## Splicing regulatory glutamic acid and lysine rich protein 1 (SREK1), Gallus gallus

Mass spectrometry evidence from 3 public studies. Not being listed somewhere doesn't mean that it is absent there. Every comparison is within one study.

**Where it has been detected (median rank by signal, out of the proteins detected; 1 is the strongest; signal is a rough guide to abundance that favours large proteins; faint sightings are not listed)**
- brain	rank 2300 of 6300 (1 study)
- DT40 cells	rank 2000 of 4100 (1 study)
- liver	rank 2800 of 5300 (1 study)

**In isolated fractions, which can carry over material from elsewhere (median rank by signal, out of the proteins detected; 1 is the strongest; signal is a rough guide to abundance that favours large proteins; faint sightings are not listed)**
- DT40 cells, chromatin	rank 990 of 5700 (1 study)